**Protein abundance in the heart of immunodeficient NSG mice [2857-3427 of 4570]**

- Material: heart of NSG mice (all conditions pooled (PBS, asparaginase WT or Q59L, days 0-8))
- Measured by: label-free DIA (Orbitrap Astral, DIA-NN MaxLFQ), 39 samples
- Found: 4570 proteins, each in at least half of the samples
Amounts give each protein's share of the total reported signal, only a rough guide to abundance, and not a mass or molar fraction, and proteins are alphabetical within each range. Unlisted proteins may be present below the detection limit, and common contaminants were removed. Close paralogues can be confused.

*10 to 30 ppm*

- 2310061I04Rik
- Aacs
- Aamp
- Aars2
- Abcb1a
- Abcc8
- Abcc9
- Abcg2
- Abhd1
- Abhd12
- Ablim3
- Abra
- Abraxas2
- Acaca
- Acat3
- Acot8
- Adgre5
- Adgrf5
- Agps
- Ahcyl2
- Akap13
- Akap9
- Akr1c13
- Akt1s1
- Akt2
- Alas1
- Amy1
- Anapc13
- Anapc7
- Ankfy1
- Ankrd17
- Aoc1
- Aox1
- Ap1g1
- Ap3m1
- Aplp2
- Arfgef2
- Arhgap17
- Arhgap31
- Arhgef12
- Arhgef2
- Arih1
- Armh3
- Asb2
- Atp6v0d1
- Atp6v1c1
- Atxn10
- Babam1
- Bacc1
- Bcap29
- Bcas2
- Bccip
- Bcl2l1
- Bcl7c
- Bloc1s1
- Bloc1s3
- Borcs7
- Btnl9
- Bud31
- C1qb
- C2
- Ca14
- Cacna1g
- Calcoco1
- Ccdc43
- Ccdc50
- Ccdc9
- Ccny
- Cd151
- Cd200
- Cd44
- Cd5l
- Cd93
- Cdc42bpb
- Cdc42ep4
- Cdc5l
- Cep170
- Ces2g
- Chd4
- Chl1
- Chlsn
- Chmp2a
- Ciao2a
- Ciao3
- Ckap5
- Clasp1
- Clasp2
- Clip2
- Cnpy4
- Cog7
- Col14a1
- Col3a1
- Commd1
- Commd3
- Commd5
- Copg2
- Coro7
- Cox18
- Cpsf1
- Cpsf3
- Creb1
- Crocc
- Crot
- Cryzl1
- Cryzl2
- Ctbp2
- Ctla2a
- Ctsl
- Cttnbp2nl
- Cyb5r4
- Cyct
- Cyfip1
- Dad1
- Dcaf6
- Dcaf7
- Dctn6
- Dctpp1
- Dcxr
- Ddx21
- Ddx23
- Ddx46
- Derl1
- Dhfr
- Dhps
- Dhrs7b
- Diaph1
- Dlgap4
- Dnah7c
- Dnaja1
- Dnajb1
- Dnajc10
- Dnajc15
- Dnajc4
- Dnajc7
- Dnajc9
- Dnmt1
- Dpm1
- Dpp4
- Dpp7
- Dpy30
- Dpyd
- Drg1
- Drg2
- Dut
- Dvl3
- Edc4
- Efnb3
- Eif2b2
- Eif2b5
- Eif4g3
- Emc4
- Emc7
- Emilin2
- Enpp4
- Epb41l3
- Eps8
- Erbin
- Esyt1
- Esyt2
- F5
- F9
- Fam114a2
- Fam185a
- Fdps
- Fermt3
- Fggy
- Filip1l
- Fip1l1
- Flad1
- Fli1
- Fubp3
- Fuca2
- Fyb1
- Fyn
- Gab1
- Gabarapl2
- Galc
- Galns
- Gas8
- Gatad2b
- Gatb
- Gcat
- Gcn1
- Get4
- Ggt5
- Gipc1
- Glyr1
- Gmds
- Gmpr2
- Gnao1
- Gnb3
- Gng12
- Gpam
- Gpihbp1
- Gpsm1
- Gpx7
- Grb14
- Gsdmd
- Gsk3a
- Gtf2f1
- Gtf2i
- Gucy1b1
- Gusb
- H2-K1
- H2-Q4
- H2-T3
- H2bu2
- Hbq1b
- Hcls1
- Hdac2
- Hectd1
- Herc4
- Hm13
- Hmgcs1
- Homer2
- Homer3
- Hpcal1
- Hsd17b12
- Hspa12a
- Ifi35
- Iigp1
- Ik
- Ilvbl
- Impa2
- Impdh1
- Inppl1
- Insr
- Ipo7
- Irgq
- Itfg1
- Itih5
- Itsn2
- Iws1
- Jam2
- Jcad
- Jpt1
- Kcnj11
- Kctd12b
- Kif13b
- Kif1c
- Kif21a
- Kif2a
- Klkb1
- Lama3
- Larp7
- Lbh
- Lbr
- Lgals3
- Lgals3bp
- Lifr
- Loxl1
- Lrrc1
- Lrrc10
- Lrrc20
- Lrrc8a
- Lrrc8c
- Lsp1
- Ltbp1
- Luzp1
- Lyrm1
- Man2b1
- Manba
- Map1b
- Map7
- Mapk3
- Mapk8ip3
- Meak7
- Meis1
- Mfap1a/Mfap1b
- Mfn2
- Mical1
- Mical3
- Micu3
- Mlec
- Mlf1
- Mndal
- Mpp7
- Mprip
- Mrpl34
- Mrpl48
- Mrps11
- Mrps14
- Mrtfb
- Mtif3
- Mtor
- Mtus1
- Myadm
- Myef2
- Myh1
- Myh10
- Myh8
- Myl6b
- Myo6
- Myof
- Naa25
- Naglu
- Nbas
- Nck2
- Ncln
- Ncstn
- Necap2
- Nek9
- Nova1
- Npl
- Nploc4
- Nrp1
- Nt5e
- Nucb2
- Numb
- Nup58
- Nup62
- Oga
- Os9
- Osgep
- Otud4
- P33monox
- Pacs1
- Pacs2
- Pak1ip1
- Pak3
- Papss1
- Parp4
- Parva
- Parvb
- Pbld2
- Pcm1
- Pcna
- Pcnt
- Pcsk1n
- Pde1c
- Pef1
- Pex3
- Pfdn6
- Phgdh
- Phkg1
- Pigt
- Pin4
- Pip4k2b
- Pip4k2c
- Pisd
- Pitpnc1
- Pkp4
- Plbd1
- Plcg2
- Pld3
- Plekhf1
- Plekho2
- Plpp3
- Plvap
- Pnn
- Poglut3
- Polr2a
- Polr2h
- Polr2m
- Ppat
- Ppfibp1
- Ppip5k2
- Ppp2r2d
- Ppp2r5d
- Ppp6r1
- Ppp6r3
- Prkaa1
- Prkg1
- Prkn
- Prkra
- Prnp
- Prodh
- Prpf3
- Prpf31
- Prpf4
- Prpf6
- Prpsap2
- Psat1
- Psme3
- Psph
- Ptgis
- Ptk2
- Ptp4a2
- Ptpmt1
- Ptpre
- Ptprg
- Ptrh2
- Ptrhd1
- Pwp1
- Pxdn
- Pxn
- Pycr3
- Q5EBG8 Uncharacterized protein C1orf50 homolog
- Q6PIU9 Uncharacterized protein FLJ45252 homolog
- Q8K039 Uncharacterized protein KIAA1143 homolog
- Rab10
- Rab3gap1
- Rab3gap2
- Rab4a
- Rabgap1
- Rabl6
- Rai14
- Rangap1
- Rap2c
- Rbbp4
- Rbm17
- Rbm39
- Rbms1
- Rcan1
- Rcc2
- Rcn2
- Rela
- Reps1
- Rftn1
- Rgs10
- Rgs3
- Rgs7
- Rilpl1
- Rmdn3
- Rnf181
- Rpa2
- Rpa3
- Rpl11
- Rpl19
- Rtn3
- S100b
- Saa1
- Safb2
- Sbf1
- Scfd1
- Scn7a
- Scrib
- Sec23ip
- Sec24c
- Sec61a1
- Selenoo
- Selenop
- Septin2
- Serpina7
- Setd2
- Sf1
- Sf3a2
- Sf3b1
- Sfxn4
- Sipa1
- Skic8
- Slc12a4
- Slc25a24
- Slc25a35
- Slc25a46
- Slc3a2
- Slc43a1
- Slc4a2
- Slc6a2
- Smarca5
- Smarce1
- Smc3
- Smu1
- Snap47
- Snrnp40
- Snrpb
- Snrpb2
- Sntb1
- Snw1
- Snx18
- Snx4
- Snx9
- Spag7
- Srp14
- Srp68
- Srp72
- Srpk2
- Srprb
- Srrm1
- Srxn1
- Ssrp1
- Stab1
- Stam2
- Steap4
- Stk10
- Stk25
- Stt3b
- Stx12
- Stx4
- Sult1a1
- Sun2
- Supt5h
- Swap70
- Syap1
- Syne2
- Sytl4
- Szrd1
- Tacc1
- Tamm41
- Tax1bp1
- Tcp11l2
- Tecr
- Tfb1m
- Thg1l
- Thumpd1
- Timm29
- Tiprl
- Tmed1
- Tmed4
- Tmx3
- Tnpo1
- Tnrc6b
- Tomm20
- Tomm34
- Tpmt
- Trabd
- Trak1
- Trappc8
- Trdn
- Treml1
- Trir
- Tsnax
- Tssc4
- Tubb1
- Tubgcp6
- Txlna
- U2af1
- Uap1l1
- Uba2
- Uba5
- Uba6
- Ubap2
- Ube2a
- Ube2g1
- Ube2o
- Ubfd1
- Ubl4a
- Ubqln4
- Ubr4
- Ubtf
- Ubxn6
- Uckl1
- Ufc1
- Ugdh
- Uprt
- Usp10
- Usp4
- Vasp
- Vldlr
- Vps13a
- Vps4a
- Vti1b
- Wdr13
- Wdr26
- Wdr44
- Wdr48
- Wdr82
- Wdsub1
- Xpo7
- Xrcc1
- Xrn2
- Yars2
- Ylpm1
- Yy1
- Zc3h18
- Znf326
- Znf638
- Zpr1

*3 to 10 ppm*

- Arih2
- Atg16l1
- Atp9a
- Baz1b
- Bloc1s5
- Hspa13
- L1cam
- Lrrn4
- Nolc1
- Nufip2
- Rprd1b
- Srsf5
- Zcchc8